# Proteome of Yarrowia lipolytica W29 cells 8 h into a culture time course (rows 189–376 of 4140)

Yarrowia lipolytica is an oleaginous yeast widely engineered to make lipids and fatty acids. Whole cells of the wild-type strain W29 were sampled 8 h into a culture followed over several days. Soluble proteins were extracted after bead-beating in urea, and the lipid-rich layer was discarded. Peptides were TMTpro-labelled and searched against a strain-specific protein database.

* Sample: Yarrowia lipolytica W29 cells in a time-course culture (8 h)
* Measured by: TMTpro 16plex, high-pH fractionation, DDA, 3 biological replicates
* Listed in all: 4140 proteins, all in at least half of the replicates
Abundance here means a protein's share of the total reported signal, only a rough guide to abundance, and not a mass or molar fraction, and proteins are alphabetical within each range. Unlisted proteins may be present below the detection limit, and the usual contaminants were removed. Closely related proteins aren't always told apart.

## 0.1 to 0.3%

| Id | Protein |
| --- | --- |
| CCP1 | Note:Similar to CCP1 Cytochrome c peroxidase, mitochondrial (Yarrowia lipolytica (strain CLIB 122 / E 150)) |
| PRT1 | Note:Similar to PRT1 Eukaryotic translation initiation factor 3 subunit B (Yarrowia lipolytica (strain CLIB 122 / E 150)) |
| YALI_ATCC20460_A000290.1 | Note:Similar to FUN12 Eukaryotic translation initiation factor 5B (Saccharomyces cerevisiae (strain ATCC 204508 / S288c)) |
| YALI_ATCC20460_B000260.1 | Note:Similar to ADK1 Adenylate kinase (Yarrowia lipolytica (strain CLIB 122 / E 150)) |
| YALI_ATCC20460_B001070.1 | Note:Similar to GPM1 Phosphoglycerate mutase (Candida albicans (strain SC5314 / ATCC MYA-2876)) |
| YALI_ATCC20460_B001410.1 | Note:Similar to BGL2 Glucan 1,3-beta-glucosidase BGL2 (Candida albicans (strain SC5314 / ATCC MYA-2876)) |
| YALI_ATCC20460_B001670.1 | Note:Similar to INO1 Inositol-3-phosphate synthase (Saccharomyces cerevisiae (strain ATCC 204508 / S288c)) |
| YALI_ATCC20460_B003970.1 | Note:Similar to CAT2 Carnitine O-acetyltransferase, mitochondrial (Candida tropicalis) |
| YALI_ATCC20460_B004930.1 | Note:Similar to TEF4 Elongation factor 1-gamma 2 (Saccharomyces cerevisiae (strain ATCC 204508 / S288c)) |
| YALI_ATCC20460_B008720.1 | Note:Similar to GFA1 Glutamine--fructose-6-phosphate aminotransferase [isomerizing] (Saccharomyces cerevisiae (strain ATCC 204508 / S288c)) |
| YALI_ATCC20460_C006470.1 | Note:Similar to apdG Acyl-CoA dehydrogenase apdG (Emericella nidulans (strain FGSC A4 / ATCC 38163 / CBS 112.46 / NRRL 194 / M139)) |
| YALI_ATCC20460_D003120.1 | Note:Similar to xyl1 Probable NAD(P)H-dependent D-xylose reductase xyl1 (Emericella nidulans (strain FGSC A4 / ATCC 38163 / CBS 112.46 / NRRL 194 / M139)) |
| YALI_ATCC20460_D004330.1 | Note:Similar to LYS12 Homoisocitrate dehydrogenase, mitochondrial (Saccharomyces cerevisiae (strain ATCC 204508 / S288c)) |
| YALI_ATCC20460_D004670.1 | Note:Similar to MCR1 NADH-cytochrome b5 reductase 2 (Yarrowia lipolytica (strain CLIB 122 / E 150)) |
| YALI_ATCC20460_D005460.1 | Note:Similar to PMM1 Phosphomannomutase (Candida albicans (strain SC5314 / ATCC MYA-2876)) |
| YALI_ATCC20460_D006570.1 | Note:Similar to PFK1 ATP-dependent 6-phosphofructokinase (Yarrowia lipolytica (strain CLIB 122 / E 150)) |
| YALI_ATCC20460_D008420.1 | Note:Similar to CCT3 T-complex protein 1 subunit gamma (Saccharomyces cerevisiae (strain ATCC 204508 / S288c)) |
| YALI_ATCC20460_D010330.1 | Note:Similar to cysD Homocysteine synthase (Emericella nidulans (strain FGSC A4 / ATCC 38163 / CBS 112.46 / NRRL 194 / M139)) |
| YALI_ATCC20460_E000290.1 | Note:Similar to RPL14B Large ribosomal subunit protein eL14B (Saccharomyces cerevisiae (strain ATCC 204508 / S288c)) |
| YALI_ATCC20460_E000320.1 | Note:Similar to mcsA 2-methylcitrate synthase, mitochondrial (Fusarium solani) |
| YALI_ATCC20460_E005840.1 | Note:Similar to hrb1 Serine/arginine (SR)-type shuttling mRNA binding protein (Schizosaccharomyces pombe (strain 972 / ATCC 24843)) |
| YALI_ATCC20460_E009130.1 | Note:Similar to RPL5 Large ribosomal subunit protein uL18 (Candida albicans (strain SC5314 / ATCC MYA-2876)) |
| YALI_ATCC20460_E010060.1 | Note:Similar to RPL31 Large ribosomal subunit protein eL31 (Eremothecium gossypii (strain ATCC 10895 / CBS 109.51 / FGSC 9923 / NRRL Y-1056)) |
| YALI_ATCC20460_E011560.1 | Note:Similar to GUS1 Glutamate--tRNA ligase, cytoplasmic (Saccharomyces cerevisiae (strain ATCC 204508 / S288c)) |
| YALI_ATCC20460_E011840.1 | Note:Similar to RPL9B Large ribosomal subunit protein uL6 (Candida albicans (strain SC5314 / ATCC MYA-2876)) |
| YALI_ATCC20460_E013840.1 | Note:Similar to KGD1 2-oxoglutarate dehydrogenase, mitochondrial (Saccharomyces cerevisiae (strain ATCC 204508 / S288c)) |
| YALI_ATCC20460_F005240.1 | Note:Similar to HSP78 Heat shock protein 78, mitochondrial (Candida albicans (strain SC5314 / ATCC MYA-2876)) |
| YALI_ATCC20460_F007430.1 | Note:Similar to GDH NADP-specific glutamate dehydrogenase (Penicillium chrysogenum) |
| YALI_ATCC20460_F007490.1 | Note:Similar to LAP3 Cysteine proteinase 1, mitochondrial (Saccharomyces cerevisiae (strain RM11-1a)) |

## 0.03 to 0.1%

| Id | Protein |
| --- | --- |
| ADH2 | Note:Similar to ADH2 Alcohol dehydrogenase 2 (Yarrowia lipolytica (strain CLIB 122 / E 150)) |
| ARO1 | Note:Similar to ARO1 Pentafunctional AROM polypeptide (Yarrowia lipolytica (strain CLIB 122 / E 150)) |
| ATP7 | Note:Similar to ATP7 ATP synthase subunit d, mitochondrial (Yarrowia lipolytica (strain CLIB 122 / E 150)) |
| CLU1 | Note:Similar to CLU1 Clustered mitochondria protein homolog (Yarrowia lipolytica (strain CLIB 122 / E 150)) |
| CPR6 | Note:Similar to CPR6 Peptidyl-prolyl cis-trans isomerase D (Yarrowia lipolytica (strain CLIB 122 / E 150)) |
| DBP2 | Note:Similar to DBP2 ATP-dependent RNA helicase DBP2 (Yarrowia lipolytica (strain CLIB 122 / E 150)) |
| ERG6 | Note:Similar to ERG6 Sterol 24-C-methyltransferase (Yarrowia lipolytica (strain CLIB 122 / E 150)) |
| FBP1 | Note:Similar to FBP1 Fructose-1,6-bisphosphatase (Kluyveromyces lactis (strain ATCC 8585 / CBS 2359 / DSM 70799 / NBRC 1267 / NRRL Y-1140 / WM37)) |
| GPD1 | Note:Similar to GPD1 Glycerol-3-phosphate dehydrogenase |
| GSP1 | Note:Similar to GSP1 GTP-binding nuclear protein GSP1/Ran (Yarrowia lipolytica (strain CLIB 122 / E 150)) |
| GUA1 | Note:Similar to GUA1 GMP synthase [glutamine-hydrolyzing] (Yarrowia lipolytica (strain CLIB 122 / E 150)) |
| hxk1 | Note:Similar to RAG5 Hexokinase (Kluyveromyces lactis (strain ATCC 8585 / CBS 2359 / DSM 70799 / NBRC 1267 / NRRL Y-1140 / WM37)) |
| LYS1 | Note:Similar to LYS1 Homocitrate synthase, mitochondrial (Yarrowia lipolytica (strain CLIB 122 / E 150)) |
| MIC60 | Note:Similar to MIC60 MICOS complex subunit MIC60 (Yarrowia lipolytica (strain CLIB 122 / E 150)) |
| MPG1 | Note:Similar to MPG1 Mannose-1-phosphate guanyltransferase (Yarrowia lipolytica (strain CLIB 122 / E 150)) |
| NIP1 | Note:Similar to NIP1 Eukaryotic translation initiation factor 3 subunit C (Yarrowia lipolytica (strain CLIB 122 / E 150)) |
| RPL17 | Note:Similar to RPL17 Large ribosomal subunit protein uL22 (Yarrowia lipolytica (strain CLIB 122 / E 150)) |
| RPL7 | Note:Similar to RPL7 Large ribosomal subunit protein uL30 (Yarrowia lipolytica (strain CLIB 122 / E 150)) |
| YALI_ATCC20460_A000090.1 | Note:Similar to ILS1 Isoleucine--tRNA ligase, cytoplasmic (Saccharomyces cerevisiae (strain ATCC 204508 / S288c)) |
| YALI_ATCC20460_A000220.1 | Note:Similar to zuo1 Zuotin (Schizosaccharomyces pombe (strain 972 / ATCC 24843)) |
| YALI_ATCC20460_A003020.1 | Note:Similar to YMR027W Damage-control phosphatase YMR027W (Saccharomyces cerevisiae (strain ATCC 204508 / S288c)) |
| YALI_ATCC20460_A003050.1 | Note:Similar to gcv2 Putative glycine dehydrogenase (decarboxylating), mitochondrial (Schizosaccharomyces pombe (strain 972 / ATCC 24843)) |
| YALI_ATCC20460_A003080.1 | Note:Similar to RPL35 Large ribosomal subunit protein uL29 (Candida albicans (strain SC5314 / ATCC MYA-2876)) |
| YALI_ATCC20460_A003390.1 | Note:Protein of unknown function |
| YALI_ATCC20460_A004810.1 | Note:Similar to HIS4 Histidine biosynthesis trifunctional protein (Komagataella pastoris) |
| YALI_ATCC20460_A004920.1 | Note:Similar to ADH2 Alcohol dehydrogenase 2 (Yarrowia lipolytica (strain CLIB 122 / E 150)) |
| YALI_ATCC20460_A006080.1 | Note:Similar to PRX1 Peroxiredoxin PRX1, mitochondrial (Saccharomyces cerevisiae (strain ATCC 204508 / S288c)) |
| YALI_ATCC20460_B000790.1 | Note:Protein of unknown function |
| YALI_ATCC20460_B001680.1 | Note:Similar to NEW1 |
| YALI_ATCC20460_B003340.1 | Note:Similar to RPS29A Small ribosomal subunit protein uS14A (Saccharomyces cerevisiae (strain ATCC 204508 / S288c)) |
| YALI_ATCC20460_B003690.1 | Note:Similar to PUT2 Delta-1-pyrroline-5-carboxylate dehydrogenase, mitochondrial (Saccharomyces cerevisiae (strain ATCC 204508 / S288c)) |
| YALI_ATCC20460_B003980.1 | Note:Similar to tom70 Probable mitochondrial import receptor subunit tom70 (Schizosaccharomyces pombe (strain 972 / ATCC 24843)) |
| YALI_ATCC20460_B004510.1 | Note:Similar to APE2 Aminopeptidase 2, mitochondrial (Saccharomyces cerevisiae (strain ATCC 204508 / S288c)) |
| YALI_ATCC20460_B004790.1 | Note:Similar to rna1 Ran GTPase-activating protein 1 (Schizosaccharomyces pombe (strain 972 / ATCC 24843)) |
| YALI_ATCC20460_B005030.1 | Note:Similar to RPL13 Large ribosomal subunit protein eL13 (Maudiozyma exigua) |
| YALI_ATCC20460_B005660.1 | Note:Similar to BMH1 14-3-3 protein homolog (Candida albicans (strain SC5314 / ATCC MYA-2876)) |
| YALI_ATCC20460_B005670.1 | Note:Similar to P5CR Pyrroline-5-carboxylate reductase (Lophium arboricola) |
| YALI_ATCC20460_B005770.1 | Note:Similar to mccA Methylcrotonoyl-CoA carboxylase subunit alpha, mitochondrial (Dictyostelium discoideum) |
| YALI_ATCC20460_B006000.1 | Note:Similar to RPL11 Large ribosomal subunit protein uL5 (Eremothecium gossypii (strain ATCC 10895 / CBS 109.51 / FGSC 9923 / NRRL Y-1056)) |
| YALI_ATCC20460_B006010.1 | Note:Similar to TSA1B Peroxiredoxin TSA1-B (Candida albicans (strain SC5314 / ATCC MYA-2876)) |
| YALI_ATCC20460_B007030.1 | Note:Similar to ADE13 Adenylosuccinate lyase (Saccharomyces cerevisiae (strain ATCC 204508 / S288c)) |
| YALI_ATCC20460_B007110.2 | Note:Similar to SAC6 Fimbrin (Saccharomyces cerevisiae (strain ATCC 204508 / S288c)) |
| YALI_ATCC20460_B007130.1 | Note:Similar to ARG5,6 Protein ARG5,6, mitochondrial (Candida albicans) |
| YALI_ATCC20460_B007420.1 | Note:Similar to PMI1 Mannose-6-phosphate isomerase (Candida albicans (strain SC5314 / ATCC MYA-2876)) |
| YALI_ATCC20460_B008080.1 | Note:Similar to ARO3 Phospho-2-dehydro-3-deoxyheptonate aldolase, phenylalanine-inhibited (Saccharomyces cerevisiae (strain ATCC 204508 / S288c)) |
| YALI_ATCC20460_B008240.1 | Note:Similar to gto2 Glutathione S-transferase omega-like 2 (Schizosaccharomyces pombe (strain 972 / ATCC 24843)) |
| YALI_ATCC20460_B008560.1 | Note:Similar to RPL28 Large ribosomal subunit protein uL15 (Saccharomyces cerevisiae (strain ATCC 204508 / S288c)) |
| YALI_ATCC20460_C000080.1 | Note:Similar to ILV2 Acetolactate synthase catalytic subunit, mitochondrial (Saccharomyces cerevisiae (strain ATCC 204508 / S288c)) |
| YALI_ATCC20460_C000150.1 | Note:Similar to LEU2 3-isopropylmalate dehydrogenase (Yarrowia lipolytica (strain CLIB 122 / E 150)) |
| YALI_ATCC20460_C001410.1 | Note:Similar to GLN4 Glutamine--tRNA ligase (Saccharomyces cerevisiae (strain ATCC 204508 / S288c)) |
| YALI_ATCC20460_C001730.1 | Note:Similar to otaA Ornithine aminotransferase (Emericella nidulans (strain FGSC A4 / ATCC 38163 / CBS 112.46 / NRRL 194 / M139)) |
| YALI_ATCC20460_C002750.1 | Note:Similar to ARO4 Phospho-2-dehydro-3-deoxyheptonate aldolase, tyrosine-inhibited (Saccharomyces cerevisiae (strain ATCC 204508 / S288c)) |
| YALI_ATCC20460_C003230.1 | Note:Similar to hob3 Protein hob3 (Schizosaccharomyces pombe (strain 972 / ATCC 24843)) |
| YALI_ATCC20460_C003780.1 | Note:Similar to RPL16A Large ribosomal subunit protein uL13 (Candida albicans (strain SC5314 / ATCC MYA-2876)) |
| YALI_ATCC20460_C003840.1 | Note:Similar to sgt12 Heat-shock protein cognate (HSC) co-chaperone sgt12 (Aspergillus fumigatus (strain ATCC MYA-4609 / CBS 101355 / FGSC A1100 / Af293)) |
| YALI_ATCC20460_C004210.1 | Note:Similar to CPR1 Peptidyl-prolyl cis-trans isomerase (Saccharomyces cerevisiae (strain ATCC 204508 / S288c)) |
| YALI_ATCC20460_C006560.1 | Note:Similar to acu-6 Phosphoenolpyruvate carboxykinase (ATP) (Neurospora crassa (strain ATCC 24698 / 74-OR23-1A / CBS 708.71 / DSM 1257 / FGSC 987)) |
| YALI_ATCC20460_C007360.1 | Note:Similar to PRE9 Proteasome subunit alpha type-3 (Saccharomyces cerevisiae (strain ATCC 204508 / S288c)) |
| YALI_ATCC20460_C007800.1 | Note:Similar to CIR1 Probable electron transfer flavoprotein subunit beta (Saccharomyces cerevisiae (strain ATCC 204508 / S288c)) |
| YALI_ATCC20460_C007950.1 | Note:Similar to CCT7 T-complex protein 1 subunit eta (Saccharomyces cerevisiae (strain ATCC 204508 / S288c)) |
| YALI_ATCC20460_C008790.1 | Note:Similar to XRN1 5'-3' exoribonuclease 1 (Saccharomyces cerevisiae (strain ATCC 204508 / S288c)) |
| YALI_ATCC20460_C009160.1 | Note:Similar to EDE1 EH domain-containing and endocytosis protein 1 (Saccharomyces cerevisiae (strain ATCC 204508 / S288c)) |
| YALI_ATCC20460_C009190.1 |  |
| YALI_ATCC20460_C009390.1 | Note:Similar to CAM1 Elongation factor 1-gamma 1 (Saccharomyces cerevisiae (strain ATCC 204508 / S288c)) |
| YALI_ATCC20460_D000040.1 | Note:Similar to SCP2 Sterol carrier protein 2 (Fragment) (Gallus gallus) |
| YALI_ATCC20460_D000170.1 | Note:Protein of unknown function |
| YALI_ATCC20460_D000270.1 | Note:Similar to GLO3 ADP-ribosylation factor GTPase-activating protein GLO3 (Saccharomyces cerevisiae (strain ATCC 204508 / S288c)) |
| YALI_ATCC20460_D000450.1 | Note:Similar to HOM6 Homoserine dehydrogenase (Saccharomyces cerevisiae (strain ATCC 204508 / S288c)) |
| YALI_ATCC20460_D000530.1 | Note:Similar to BAT1 Branched-chain-amino-acid aminotransferase, mitochondrial (Saccharomyces cerevisiae (strain ATCC 204508 / S288c)) |
| YALI_ATCC20460_D001690.1 | Note:Similar to YALI0D04268g Putative cytochrome c peroxidase, mitochondrial (Yarrowia lipolytica (strain CLIB 122 / E 150)) |
| YALI_ATCC20460_D001860.1 | Note:Similar to tca-9 Succinate--CoA ligase |
| YALI_ATCC20460_D001910.1 | Note:Similar to GAS5 1,3-beta-glucanosyltransferase GAS5 (Saccharomyces cerevisiae (strain ATCC 204508 / S288c)) |
| YALI_ATCC20460_D002470.1 | Note:Similar to ehd3 Small ribosomal subunit protein mS47 (Neurospora crassa (strain ATCC 24698 / 74-OR23-1A / CBS 708.71 / DSM 1257 / FGSC 987)) |
| YALI_ATCC20460_D002510.1 | Note:Similar to idh2 Isocitrate dehydrogenase |
| YALI_ATCC20460_D002860.1 | Note:Similar to GRP2 Putative NADPH-dependent methylglyoxal reductase GRP2 (Candida albicans (strain SC5314 / ATCC MYA-2876)) |
| YALI_ATCC20460_D003040.1 | Note:Similar to ECM33 Cell wall protein ECM33 (Saccharomyces cerevisiae (strain JAY291)) |
| YALI_ATCC20460_D003340.1 | Note:Similar to HSA1 Heat shock protein 70 1 (Pichia angusta) |
| YALI_ATCC20460_D003500.1 | Note:Similar to SLM1 Phosphatidylinositol 4,5-bisphosphate-binding protein SLM1 (Saccharomyces cerevisiae (strain ATCC 204508 / S288c)) |
| YALI_ATCC20460_D004690.1 | Note:Similar to YJL045W Succinate dehydrogenase [ubiquinone] flavoprotein subunit 2, mitochondrial (Saccharomyces cerevisiae (strain ATCC 204508 / S288c)) |
| YALI_ATCC20460_D005140.1 | Note:Protein of unknown function |
| YALI_ATCC20460_D005450.1 | Note:Similar to RPL10 Large ribosomal subunit protein uL16 (Saccharomyces cerevisiae (strain ATCC 204508 / S288c)) |
| YALI_ATCC20460_D005600.1 | Note:Similar to HOM2 Aspartate-semialdehyde dehydrogenase (Candida albicans (strain SC5314 / ATCC MYA-2876)) |
| YALI_ATCC20460_D005670.1 | Note:Similar to RPS24A Small ribosomal subunit protein eS24A (Saccharomyces cerevisiae (strain ATCC 204508 / S288c)) |
| YALI_ATCC20460_D006370.1 | Note:Similar to ACADSB Short/branched chain specific acyl-CoA dehydrogenase, mitochondrial (Pongo abelii) |
| YALI_ATCC20460_D006520.1 | Note:Similar to KYE1 Enoate reductase 1 (Kluyveromyces lactis (strain ATCC 8585 / CBS 2359 / DSM 70799 / NBRC 1267 / NRRL Y-1140 / WM37)) |
| YALI_ATCC20460_D008770.1 | Note:Similar to IMH3 Inosine-5'-monophosphate dehydrogenase (Candida albicans (strain SC5314 / ATCC MYA-2876)) |
| YALI_ATCC20460_D009050.1 | Note:Similar to DPS1 Aspartate--tRNA ligase, cytoplasmic (Saccharomyces cerevisiae (strain ATCC 204508 / S288c)) |
| YALI_ATCC20460_D009140.1 | Note:Similar to SHM1 Serine hydroxymethyltransferase, mitochondrial (Candida albicans) |
| YALI_ATCC20460_D009290.1 | Note:Similar to ARB1 ABC transporter ATP-binding protein ARB1 (Saccharomyces cerevisiae (strain ATCC 204508 / S288c)) |
| YALI_ATCC20460_D009330.1 | Note:Similar to LYS9 Saccharopine dehydrogenase |
| YALI_ATCC20460_D009560.1 |  |
| YALI_ATCC20460_D009630.1 | Note:Similar to CDC3 Cell division control protein 3 (Candida albicans) |
| YALI_ATCC20460_D010010.1 | Note:Similar to ADE17 Bifunctional purine biosynthesis protein ADE17 (Saccharomyces cerevisiae (strain ATCC 204508 / S288c)) |
| YALI_ATCC20460_D010840.1 | Note:Similar to ARG4 Argininosuccinate lyase (Candida albicans) |
| YALI_ATCC20460_E000260.1 | Note:Protein of unknown function |
| YALI_ATCC20460_E000960.1 | Note:Protein of unknown function |
| YALI_ATCC20460_E000990.1 | Note:Similar to pgmA Phosphoglucomutase (Aspergillus fumigatus (strain ATCC MYA-4609 / CBS 101355 / FGSC A1100 / Af293)) |
| YALI_ATCC20460_E001010.1 | Note:Similar to DSK2 Ubiquitin domain-containing protein DSK2 (Saccharomyces cerevisiae (strain ATCC 204508 / S288c)) |
| YALI_ATCC20460_E001410.1 | Note:Similar to UAP1 UDP-N-acetylglucosamine pyrophosphorylase (Candida albicans) |
| YALI_ATCC20460_E001520.1 | Note:Similar to cdc4 Myosin regulatory light chain cdc4 (Schizosaccharomyces pombe (strain 972 / ATCC 24843)) |
| YALI_ATCC20460_E001540.1 | Note:Similar to ARC1 tRNA-aminoacylation cofactor ARC1 (Saccharomyces cerevisiae (strain ATCC 204508 / S288c)) |
| YALI_ATCC20460_E002250.1 | Note:Similar to YHR020W Putative proline--tRNA ligase YHR020W (Saccharomyces cerevisiae (strain ATCC 204508 / S288c)) |
| YALI_ATCC20460_E002850.1 | Note:Similar to lys1 L-2-aminoadipate reductase (Schizosaccharomyces pombe (strain 972 / ATCC 24843)) |
| YALI_ATCC20460_E002990.1 | Note:Similar to NCL1 Multisite-specific tRNA:(cytosine-C(5))-methyltransferase (Saccharomyces cerevisiae (strain ATCC 204508 / S288c)) |
| YALI_ATCC20460_E003260.1 | Note:Similar to CAR1 Arginase (Kluyveromyces lactis (strain ATCC 8585 / CBS 2359 / DSM 70799 / NBRC 1267 / NRRL Y-1140 / WM37)) |
| YALI_ATCC20460_E003310.1 | Note:Similar to ATH1 Periplasmic/secreted acid trehalase ATH1 (Candida glabrata) |
| YALI_ATCC20460_E003810.1 | Note:Similar to CYS4 Cystathionine beta-synthase (Saccharomyces cerevisiae (strain ATCC 204508 / S288c)) |
| YALI_ATCC20460_E004200.1 | Note:Similar to COX6 Cytochrome c oxidase subunit 6, mitochondrial (Saccharomyces cerevisiae (strain ATCC 204508 / S288c)) |
| YALI_ATCC20460_E004920.1 | Note:Similar to SPBPB8B6.03 Putative amidase PB8B6.03 (Schizosaccharomyces pombe (strain 972 / ATCC 24843)) |
| YALI_ATCC20460_E005270.1 | Note:Similar to IVD Isovaleryl-CoA dehydrogenase, mitochondrial (Arabidopsis thaliana) |
| YALI_ATCC20460_E005460.1 | Note:Similar to HTS1 Histidine--tRNA ligase, mitochondrial (Saccharomyces cerevisiae (strain ATCC 204508 / S288c)) |
| YALI_ATCC20460_E005580.1 |  |
| YALI_ATCC20460_E005980.1 | Note:Similar to RPS2 Small ribosomal subunit protein uS5 (Saccharomyces cerevisiae (strain ATCC 204508 / S288c)) |
| YALI_ATCC20460_E006580.1 | Note:Similar to FAT1 Very long-chain fatty acid transport protein (Saccharomyces cerevisiae (strain ATCC 204508 / S288c)) |
| YALI_ATCC20460_E006970.1 |  |
| YALI_ATCC20460_E007410.1 | Note:Similar to GLR1 Glutathione reductase (Yarrowia lipolytica (strain CLIB 122 / E 150)) |
| YALI_ATCC20460_E007500.1 | Note:Similar to gatA 4-aminobutyrate aminotransferase (Emericella nidulans (strain FGSC A4 / ATCC 38163 / CBS 112.46 / NRRL 194 / M139)) |
| YALI_ATCC20460_E007890.1 | Note:Similar to ampp Probable Xaa-Pro aminopeptidase P (Neurospora crassa (strain ATCC 24698 / 74-OR23-1A / CBS 708.71 / DSM 1257 / FGSC 987)) |
| YALI_ATCC20460_E007960.1 | Note:Similar to TUB1 Tubulin alpha chain (Pneumocystis carinii) |
| YALI_ATCC20460_E008890.1 | Note:Similar to cct5 T-complex protein 1 subunit epsilon (Schizosaccharomyces pombe (strain 972 / ATCC 24843)) |
| YALI_ATCC20460_E009320.1 | Note:Similar to OSH3 Oxysterol-binding protein homolog 3 (Saccharomyces cerevisiae (strain ATCC 204508 / S288c)) |
| YALI_ATCC20460_E009410.1 | Note:Similar to FRS1 Phenylalanine--tRNA ligase beta subunit (Candida albicans) |
| YALI_ATCC20460_E009490.1 | Note:Similar to CPR2 Peptidyl-prolyl cis-trans isomerase B (Yarrowia lipolytica (strain CLIB 122 / E 150)) |
| YALI_ATCC20460_E009680.1 | Note:Similar to RPL30 Large ribosomal subunit protein eL30 (Yarrowia lipolytica (strain CLIB 122 / E 150)) |
| YALI_ATCC20460_E009870.1 | Note:Similar to tca-8 Succinate--CoA ligase |
| YALI_ATCC20460_E011130.1 | Note:Similar to VMA2 V-type proton ATPase subunit B (Candida albicans (strain SC5314 / ATCC MYA-2876)) |
| YALI_ATCC20460_E012400.1 | Note:Similar to pro1 Probable gamma-glutamyl phosphate reductase (Schizosaccharomyces pombe (strain 972 / ATCC 24843)) |
| YALI_ATCC20460_E012600.1 | Note:Protein of unknown function |
| YALI_ATCC20460_E012730.1 | Note:Similar to TCB1 Tricalbin-1 (Saccharomyces cerevisiae (strain ATCC 204508 / S288c)) |
| YALI_ATCC20460_E013100.1 | Note:Similar to RPL10A Large ribosomal subunit protein uL1 (Candida albicans (strain SC5314 / ATCC MYA-2876)) |
| YALI_ATCC20460_E014020.1 | Note:Similar to LPL1 Lipid droplet phospholipase 1 (Saccharomyces cerevisiae (strain ATCC 204508 / S288c)) |
| YALI_ATCC20460_E014100.1 | Note:Similar to Calmodulin (Macrocystis pyrifera) |
| YALI_ATCC20460_E014390.1 | Note:Similar to crp-6 Small ribosomal subunit protein eS27 (Neurospora crassa (strain ATCC 24698 / 74-OR23-1A / CBS 708.71 / DSM 1257 / FGSC 987)) |
| YALI_ATCC20460_F000630.1 | Note:Similar to TRX2 Thioredoxin-2 (Saccharomyces cerevisiae (strain ATCC 204508 / S288c)) |
| YALI_ATCC20460_F000720.1 | Note:Similar to SYP1 Suppressor of yeast profilin deletion (Saccharomyces cerevisiae (strain ATCC 204508 / S288c)) |
| YALI_ATCC20460_F001880.1 | Note:Similar to GPH1 Glycogen phosphorylase (Saccharomyces cerevisiae (strain ATCC 204508 / S288c)) |
| YALI_ATCC20460_F002470.1 | Note:Protein of unknown function |
| YALI_ATCC20460_F002510.1 | Note:Similar to RPS15 Small ribosomal subunit protein uS19 (Candida albicans (strain SC5314 / ATCC MYA-2876)) |
| YALI_ATCC20460_F002530.1 | Note:Similar to CYS3 Cystathionine gamma-lyase (Saccharomyces cerevisiae (strain ATCC 204508 / S288c)) |
| YALI_ATCC20460_F002570.1 | Note:Similar to acu-5 Acetyl-coenzyme A synthetase (Neurospora crassa (strain ATCC 24698 / 74-OR23-1A / CBS 708.71 / DSM 1257 / FGSC 987)) |
| YALI_ATCC20460_F002670.1 | Note:Similar to RPS12 Small ribosomal subunit protein eS12 (Candida albicans (strain SC5314 / ATCC MYA-2876)) |
| YALI_ATCC20460_F003330.1 | Note:Similar to PRD1 Saccharolysin (Saccharomyces cerevisiae (strain ATCC 204508 / S288c)) |
| YALI_ATCC20460_F003700.1 | Note:Similar to rps-5 Small ribosomal subunit protein uS7 (Neurospora crassa (strain ATCC 24698 / 74-OR23-1A / CBS 708.71 / DSM 1257 / FGSC 987)) |
| YALI_ATCC20460_F003730.1 | Note:Similar to QCR2 Cytochrome b-c1 complex subunit 2, mitochondrial (Yarrowia lipolytica (strain CLIB 122 / E 150)) |
| YALI_ATCC20460_F004010.1 | Note:Similar to dak2 Dihydroxyacetone kinase 2 (Schizosaccharomyces pombe (strain 972 / ATCC 24843)) |
| YALI_ATCC20460_F004660.1 | Note:Similar to RPS13 Small ribosomal subunit protein uS15 (Candida albicans (strain SC5314 / ATCC MYA-2876)) |
| YALI_ATCC20460_F004740.1 | Note:Similar to THS1 Threonine--tRNA ligase, cytoplasmic (Saccharomyces cerevisiae (strain ATCC 204508 / S288c)) |
| YALI_ATCC20460_F005950.1 | Note:Similar to SPBC1703.13c Probable mitochondrial phosphate carrier protein (Schizosaccharomyces pombe (strain 972 / ATCC 24843)) |
| YALI_ATCC20460_F007200.1 | Note:Similar to B7H23.070 Mitochondrial outer membrane protein porin (Neurospora crassa (strain ATCC 24698 / 74-OR23-1A / CBS 708.71 / DSM 1257 / FGSC 987)) |
| YALI_ATCC20460_F008390.1 | Note:Similar to BAT2 Branched-chain-amino-acid aminotransferase, cytosolic (Saccharomyces cerevisiae (strain ATCC 204508 / S288c)) |
| YALI_ATCC20460_F008650.1 | Note:Similar to MLP1 Protein MLP1 homolog (Chaetomium thermophilum (strain DSM 1495 / CBS 144.50 / IMI 039719)) |
| YALI_ATCC20460_F008800.1 | Note:Similar to COF1 Cofilin (Yarrowia lipolytica (strain CLIB 122 / E 150)) |
| YALI_ATCC20460_F009390.1 | Note:Protein of unknown function |
| YALI_ATCC20460_F009780.1 | Note:Similar to THR4 Threonine synthase (Saccharomyces cerevisiae (strain ATCC 204508 / S288c)) |
| YALI_ATCC20460_F010480.1 | Note:Similar to RPS8A Small ribosomal subunit protein eS8A (Saccharomyces cerevisiae (strain ATCC 204508 / S288c)) |
| YALI_ATCC20460_F011160.1 | Note:Similar to oxct1 Probable succinyl-CoA:3-ketoacid coenzyme A transferase, mitochondrial (Dictyostelium discoideum) |
| YALI_ATCC20460_F012730.1 | Note:Similar to MIS1 C-1-tetrahydrofolate synthase, mitochondrial (Saccharomyces cerevisiae (strain ATCC 204508 / S288c)) |
| YALI_ATCC20460_F013290.1 | Note:Similar to YALI0F31999g 2-methylisocitrate lyase, mitochondrial (Yarrowia lipolytica (strain CLIB 122 / E 150)) |
| YlCPR1 | Note:Similar to cprA NADPH--cytochrome P450 reductase (Aspergillus fumigatus (strain ATCC MYA-4609 / CBS 101355 / FGSC A1100 / Af293)) |